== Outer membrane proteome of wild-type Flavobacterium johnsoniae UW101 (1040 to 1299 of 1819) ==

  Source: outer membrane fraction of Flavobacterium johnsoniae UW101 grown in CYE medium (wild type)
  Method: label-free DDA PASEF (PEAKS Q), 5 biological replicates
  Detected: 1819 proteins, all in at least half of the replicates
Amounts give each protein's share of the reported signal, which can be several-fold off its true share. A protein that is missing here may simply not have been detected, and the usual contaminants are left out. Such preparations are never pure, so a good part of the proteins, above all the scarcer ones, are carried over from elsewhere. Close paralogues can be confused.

Gene	Description	Abundance (ppm)
Fjoh_0645	Biotin carboxyl carrier protein of acetyl-CoA carboxylase	55
Fjoh_4904	Drug resistance transporter, EmrB/QacA subfamily	55
Fjoh_4616	Aldo/keto reductase	55
Fjoh_3354	Histidine kinase	55
Fjoh_4324	Uncharacterized protein	55
Fjoh_0346	WavE lipopolysaccharide synthesis	55
msrA	Peptide methionine sulfoxide reductase MsrA	54
araA	L-arabinose isomerase	54
Fjoh_4700	6-phosphogluconolactonase	54
gldI	Peptidyl-prolyl cis-trans isomerase	54
Fjoh_2251	Asparagine synthase (Glutamine-hydrolyzing)	54
Fjoh_1180	FeS assembly protein SufD	54
rplL	Large ribosomal subunit protein bL12	54
Fjoh_4280	Short-chain dehydrogenase/reductase SDR	54
Fjoh_0775	Candidate beta-glycosidase Glycoside hydrolase family 3	54
Fjoh_4887	Nitroreductase	54
Fjoh_4061	CopD domain-containing protein	54
Fjoh_4763	Carbonic anhydrase	54
Fjoh_3461	Integral membrane sensor signal transduction histidine kinase	54
Fjoh_4582	Cysteine-rich domain-containing protein	54
Fjoh_4971	Beta-lactamase domain protein	53
Fjoh_2011	Alkyl hydroperoxide reductase/ Thiol specific antioxidant/ Mal allergen	53
rpsT	Small ribosomal subunit protein bS20	53
Fjoh_0422	Glucose/sorbosone dehydrogenase-like protein	53
Fjoh_2575	Aspartate kinase	52
Fjoh_3917	Candidate esterase Carbohydrate esterase family 4	52
Fjoh_2511	Aminotransferase, class V	52
Fjoh_4803	Hypothetical lipoprotein	52
Fjoh_1107	Short-chain dehydrogenase/reductase SDR	52
Fjoh_2593	Candidate alpha-glycosidase Glycoside hydrolase family 13	52
ftsX	Cell division protein FtsX	52
Fjoh_2730	Ankyrin	52
Fjoh_2171	Peptidase family S33	51
ung	Uracil-DNA glycosylase	51
Fjoh_4818	Na+/solute symporter	51
Fjoh_2434	Candidate beta-glycosidase Glycoside hydrolase family 16	51
Fjoh_0237	Pyrrolo-quinoline quinone repeat domain-containing protein	51
Fjoh_1364	Saccharopine dehydrogenase (NADP(+), L-lysine-forming)	51
Fjoh_0072	Outer membrane protein beta-barrel domain-containing protein	50
Fjoh_4747	Prokaryotic RING finger family 4	50
Fjoh_0739	DinB_2 domain-containing protein	50
Fjoh_4960	Aldo/keto reductase	50
Fjoh_4811	D-lactate dehydrogenase (Cytochrome)	50
Fjoh_5049	ABC transporter related	50
Fjoh_4433	RagB/SusD domain protein	50
Fjoh_2731	Heavy metal efflux pump, CzcA family	50
Fjoh_0960	Electron transport protein SCO1/SenC	49
Fjoh_0581	Exporter of the RND superfamily-like protein	49
Fjoh_3605	Uncharacterized protein	49
Fjoh_0414	Cytoplasmic peptidoglycan synthetase domain protein	49
Fjoh_0625	Hypothetical lipoprotein	48
Fjoh_4842	PAS/PAC sensor signal transduction histidine kinase	48
Fjoh_1167	Major facilitator superfamily MFS_1	48
purT	Formate-dependent phosphoribosylglycinamide formyltransferase	48
Fjoh_4051	PKD domain containing protein	48
Fjoh_5030	PPK2 domain-containing protein	48
Fjoh_0014	Methylmalonyl-CoA mutase-like protein, large subunit	48
Fjoh_0213	Tetratricopeptide TPR_2 repeat protein	48
Fjoh_0666	RagB/SusD domain protein	48
Fjoh_2865	Pyruvate carboxyltransferase	48
Fjoh_4556	Beta-N-acetylhexosaminidase	48
Fjoh_1166	Oxidoreductase domain protein	48
Fjoh_5020	NAD-dependent epimerase/dehydratase	47
Fjoh_4622	Caldesmon	47
tdk	Thymidine kinase	47
Fjoh_0264	Hypothetical lipoprotein	47
Fjoh_0052	Phosphoribosyltransferase	47
Fjoh_1586	ATPase/kinase involved in NAD metabolism-like protein	47
purC	Phosphoribosylaminoimidazole-succinocarboxamide synthase	47
Fjoh_0208	Endonuclease/exonuclease/phosphatase	47
Fjoh_2953	3-deoxy-D-manno-octulosonate 8-phosphate phosphatase, YrbI family	47
Fjoh_0245	Membrane bound O-acyl transferase, MBOAT family protein	47
Fjoh_4985	HPt domain-containing protein	47
pyrH	Uridylate kinase	47
hppA	Putative K(+)-stimulated pyrophosphate-energized sodium pump	47
Fjoh_1623	Metallophosphoesterase	47
atpH	ATP synthase subunit delta	47
Fjoh_4950	RagB/SusD domain protein	47
Fjoh_4984	CinA-like protein	47
ilvC	Ketol-acid reductoisomerase (NADP(+))	47
Fjoh_0411	Uncharacterized protein	47
Fjoh_2926	Uncharacterized protein	46
Fjoh_2229	ATPase associated with various cellular activities, AAA_3	46
Fjoh_3773	DNA helicase	46
Fjoh_4471	VIT family protein	46
Fjoh_1977	Two component, sigma54 specific, transcriptional regulator, Fis family	46
Fjoh_4717	Candidate deacetylase Carbohydrate esterase family 14	46
Fjoh_1259	Transcriptional regulator, LacI family	45
Fjoh_0351	Phosphodiesterase	45
Fjoh_4891	Hypothetical lipoprotein	45
Fjoh_0419	Hemolysin	45
Fjoh_0025	Bacterial translation initiation factor 3 (BIF-3)	45
Fjoh_3190	Phosphatidylglycerol lysyltransferase	45
Fjoh_3181	N-acetyltransferase domain-containing protein	45
Fjoh_1821	S-adenosyl-L-methionine-dependent methyltransferase	45
Fjoh_4993	Protein-tyrosine-phosphatase	45
dxs	1-deoxy-D-xylulose-5-phosphate synthase	45
Fjoh_3435	Argininosuccinate synthase	45
Fjoh_3379	Uncharacterized protein	45
Fjoh_1997	Sugar (Glycoside-Pentoside-Hexuronide) transporter	45
Fjoh_2620	Pseudouridine synthase	45
proS	Proline--tRNA ligase	45
Fjoh_3352	CheR glutamate methyltransferase-like protein	45
Fjoh_0338	Alpha-glycosyltransferase-like protein Glycosyltransferase family 4	45
Fjoh_4067	Ankyrin	44
Fjoh_2521	Candidate beta-glycosyltransferase Glycosyltransferase family 2	44
Fjoh_4924	Nucleoid-associated protein	44
Fjoh_2727	Cof-like hydrolase	44
Fjoh_1224	Cyclic-AMP phosphodiesterase	44
Fjoh_1848	Transcriptional regulator	44
Fjoh_2940	Acriflavin resistance protein	44
Fjoh_1045	DUF4254 domain-containing protein	44
Fjoh_3873	Candidate alpha-glycosidase Glycoside hydrolase family 97	44
Fjoh_4921	HPP family protein	44
Fjoh_0587	Uncharacterized protein	44
Fjoh_0721	BatC-like protein	44
Fjoh_1038	Glycosyltransferase family 4	44
Fjoh_0421	Hypoxanthine phosphoribosyltransferase	44
Fjoh_2788	Mandelate racemase/muconate lactonizing enzyme, C-terminal domain protein	44
Fjoh_3937	Heme oxygenase	44
clpX	ATP-dependent Clp protease ATP-binding subunit ClpX	44
Fjoh_0119	Zoocin A peptidase family M23	44
trpB	Tryptophan synthase beta chain	44
Fjoh_0621	Fibronectin, type III domain protein	44
Fjoh_2452	DEAD/DEAH box helicase domain protein	44
Fjoh_1174	DUF2480 family protein	43
Fjoh_2318	Transcriptional regulator, AraC family	43
Fjoh_2444	Uncharacterized protein	43
Fjoh_1131	PfkB domain carbohydrate kinase	43
Fjoh_0356	UDP-glucose/GDP-mannose dehydrogenase	43
Fjoh_1954	NLP/P60 protein peptidase family C40	43
lysS	Lysine--tRNA ligase	43
Fjoh_0489	ABC-type phosphate transport system periplasmic component-like protein	43
era	GTPase Era	43
metG	Methionine--tRNA ligase	43
Fjoh_4981	DUF4295 domain-containing protein	42
Fjoh_4478	Lipoprotein	42
Fjoh_1138	3-oxoacyl-[acyl-carrier-protein] synthase 2	42
Fjoh_1001	Methyltransferase type 11	42
Fjoh_3451	DNA polymerase III, epsilon subunit	42
Fjoh_1670	Efflux transporter, RND family, MFP subunit	42
Fjoh_1902	Aromatic amino acid hydroxylase	42
Fjoh_2554	Threonine aldolase	42
Fjoh_2830	DUF2200 domain-containing protein	41
Fjoh_1130	Amidophosphoribosyltransferase	41
Fjoh_0013	Methylmalonyl-CoA mutase-like protein	41
Fjoh_0737	50S ribosomal protein L27	41
Fjoh_2905	Metal dependent phosphohydrolase	41
Fjoh_1740	Cyclic nucleotide-binding protein	41
Fjoh_0282	KpsF/GutQ family protein	41
Fjoh_0923	Uncharacterized protein	41
Fjoh_2400	Aminoacyl-histidine dipeptidase	41
Fjoh_2556	Oligopeptidase B	41
darA	Dialkylrecorsinol condensing enzyme DarA	41
Fjoh_5047	Putative two component, sigma54 specific, transcriptional regulator, Fis family	40
Fjoh_3066	Hypothetical lipoprotein	40
mutS	DNA mismatch repair protein MutS	40
purN	Phosphoribosylglycinamide formyltransferase	40
Fjoh_1310	DNA-directed DNA polymerase	40
Fjoh_4193	Histidine kinase	40
Fjoh_1732	Transcriptional regulator, AraC family	40
aspS	Aspartate--tRNA ligase	40
Fjoh_1118	Candidate alpha-L-arabinofuranosidase Glycoside hydrolase family 51	40
Fjoh_1674	MscS Mechanosensitive ion channel	40
Fjoh_2374	Chaperone DnaJ domain protein	40
Fjoh_2353	Phosphoribosylformylglycinamidine cyclo-ligase	40
Fjoh_3230	Signal transduction histidine kinase, LytS	40
Fjoh_2161	Glutamate synthase (NADH) large subunit	40
Fjoh_3493	Adenosine deaminase	40
Fjoh_1864	DUF1761 domain-containing protein	39
Fjoh_0285	ABC transporter related	39
Fjoh_1062	Multi antimicrobial extrusion protein MatE	39
Fjoh_1469	2TM domain-containing protein	39
recO	DNA repair protein RecO	39
Fjoh_2151	Hypothetical lipoprotein	39
Fjoh_2463	Acyl-CoA reductase	39
Fjoh_0263	Hypothetical lipoprotein	39
Fjoh_3349	Uncharacterized protein	39
Fjoh_3863	SusC-like TonB-dependent receptor	39
Fjoh_3775	Exodeoxyribonuclease 7 large subunit	39
nuoA	NADH-quinone oxidoreductase subunit A	38
Fjoh_4541	Allergen V5/Tpx-1 family protein	38
Fjoh_1713	GH3 auxin-responsive promoter	38
Fjoh_0648	DUF177 domain-containing protein	38
Fjoh_0827	Putative esterase	38
Fjoh_0093	Peptidase S41, subfamily S41A unassigned peptidases	38
cutC	PF03932 family protein CutC	38
Fjoh_4249	Candidate beta-xylosidase/alpha-L-arabinofuranosidase Glycoside hydrolase family 43	38
Fjoh_3659	ASCH domain-containing protein	38
Fjoh_0869	Nitrilase/cyanide hydratase and apolipoprotein N-acyltransferase	37
Fjoh_4996	ABC transporter related	37
Fjoh_0062	Protein kinase domain-containing protein	37
Fjoh_2812	3-dehydroquinate synthase	37
Fjoh_3448	3-hydroxybutyryl-CoA dehydrogenase	37
Fjoh_1888	Transcriptional regulator, BadM/Rrf2 family	37
Fjoh_2281	Peptidase family M1 possible nickel uptake system protein	37
tsaD	tRNA N6-adenosine threonylcarbamoyltransferase	37
Fjoh_0713	Short-chain dehydrogenase/reductase SDR	37
Fjoh_0266	Mannose-6-phosphate isomerase	37
Fjoh_4295	Heavy metal efflux pump, CzcA family	37
Fjoh_3861	Candidate beta-glucosidase Glycoside hydrolase family 3	37
Fjoh_1085	Possible lipoprotein carrier protein LolA	36
Fjoh_3826	Short-chain dehydrogenase/reductase SDR	36
Fjoh_2361	TIGR03643 family protein	36
Fjoh_2394	Phospholipid/glycerol acyltransferase	36
engB	Probable GTP-binding protein EngB	36
Fjoh_0019	Peptidase, subfamily S1B unassigned peptidases	36
Fjoh_4206	Hypothetical lipoprotein	36
Fjoh_4190	Short-chain dehydrogenase/reductase SDR	36
Fjoh_1774	Sec-independent translocation protein mttA/Hcf106	36
Fjoh_2110	Permease YjgP/YjgQ family protein	36
Fjoh_3096	Transcriptional regulator, AraC family	36
Fjoh_4932	ABC transporter related	36
Fjoh_2207	Uncharacterized protein	36
Fjoh_3908	Ni/Fe-hydrogenase, b-type cytochrome subunit	35
Fjoh_4975	DUF5009 domain-containing protein	35
Fjoh_0460	MotA/TolQ/ExbB proton channel	35
Fjoh_0500	Beta-lactamase peptidase family S12	35
leuC	3-isopropylmalate dehydratase large subunit	35
Fjoh_2300	Hypothetical lipoprotein	35
Fjoh_3705	Hypothetical lipoprotein	35
Fjoh_0007	Uroporphyrin-III C/tetrapyrrole (Corrin/Porphyrin) methyltransferase	35
Fjoh_1691	Isoprenyl transferase	35
Fjoh_5048	ABC-type Na+ efflux pump permease component-like protein	35
lpxK	Tetraacyldisaccharide 4'-kinase	35
Fjoh_0234	C4-type zinc ribbon domain-containing protein	35
Fjoh_3921	Candidate polysaccharide-forming beta-glycosyltransferase Glycosyltransferase family 2	35
Fjoh_1393	Hypothetical lipoprotein	35
Fjoh_0041	Replicative DNA helicase	34
Fjoh_2359	Uncharacterized protein	34
Fjoh_4679	Uncharacterized protein	34
Fjoh_0446	Beta-ketoacyl-acyl-carrier-protein synthase I	34
Fjoh_4394	Restriction modification system DNA specificity domain protein	34
gldG	GldG	34
murC	UDP-N-acetylmuramate--L-alanine ligase	34
Fjoh_3385	Predicted NADH:flavin oxidoreductase/NADH oxidase	34
Fjoh_2716	Uncharacterized conserved protein UCP028846	34
Fjoh_0546	Hypothetical lipoprotein	34
Fjoh_2252	Asparagine synthase (Glutamine-hydrolyzing)	33
Fjoh_0137	ATP-dependent DNA helicase, RecQ family	33
Fjoh_0132	DUF4290 domain-containing protein	33
Fjoh_0888	3-oxoacid CoA-transferase, A subunit	33
rbfA	Ribosome-binding factor A	33
Fjoh_2316	Multi-sensor signal transduction histidine kinase	33
Fjoh_1074	tRNA-dihydrouridine synthase	33
bioB	Biotin synthase	33
pth	Peptidyl-tRNA hydrolase	33
Fjoh_1201	Hypothetical lipoprotein	32
Fjoh_2057	Putative tail fiber protein gp53-like C-terminal domain-containing protein	32
Fjoh_1185	Iron-sulfur cluster assembly accessory protein	32
Fjoh_1486	Uncharacterized protein	32
Fjoh_4568	Short-chain dehydrogenase/reductase SDR	32
Fjoh_1080	Uncharacterized protein	32
Fjoh_3742	Short-chain dehydrogenase/reductase SDR	32
Fjoh_2407	Hypothetical lipoprotein	32
Fjoh_4732	Zinc finger, SWIM domain protein	32
Fjoh_2945	RNA polymerase sigma factor	32
darB	3-oxoacyl-[acyl-carrier-protein] synthase III protein DarB	32
Fjoh_1917	D-isomer specific 2-hydroxyacid dehydrogenase, NAD-binding	32
Fjoh_1337	Ammonium transporter	32